Plasmodium falciparum PF3D7_1108400, non-specific serine/threonine protein kinase

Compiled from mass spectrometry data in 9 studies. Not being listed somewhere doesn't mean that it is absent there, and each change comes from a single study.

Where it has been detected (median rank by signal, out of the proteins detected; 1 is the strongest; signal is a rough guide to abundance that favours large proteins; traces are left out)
cultured cells — no. 230 of 3500 (3 studies, 190 to 280)
asexual blood stage (Plasmodium falciparum with Homo sapiens) — no. 320 of 5900 (1 study)
gametocytes — no. 280 of 4300 (1 study)
stage V gametocytes — no. 290 of 2300 (1 study)
cultured cells (Plasmodium falciparum with Homo sapiens) — no. 330 of 2500 (1 study)

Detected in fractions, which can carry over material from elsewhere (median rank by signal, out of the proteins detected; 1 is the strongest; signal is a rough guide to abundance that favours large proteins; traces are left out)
gametocytes, 45-60% sucrose fraction — no. 190 of 1700 (1 study)
gametocytes, 35-45% sucrose fraction — no. 200 of 1700 (1 study)
gametocytes, 25-35% sucrose fraction — no. 240 of 1600 (1 study)

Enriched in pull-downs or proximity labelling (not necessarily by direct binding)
BDP1-GFP pull-down vs control beads [GFP-trap pull-downs from nuclear extract of mixed-stage asexual Plasmodium falciparum 3D7 parasites]: 3.5× (n=4)
PF3D7_0306100-GFP pull-down vs control beads [GFP-trap pull-downs from nuclear extract of mixed-stage asexual Plasmodium falciparum 3D7 parasites]: 2× (n=4)
PF3D7_1451200-GFP pull-down vs control beads [GFP-trap pull-downs from nuclear extract of mixed-stage asexual Plasmodium falciparum 3D7 parasites]: 2.4× (n=4)
PfSAMS-GFP-BirA pull-down vs wild-type NF54 control pull-down [streptavidin pull-downs from schizont-stage Plasmodium falciparum NF54 parasites cultured in human erythrocytes]: 3.7× (n=3)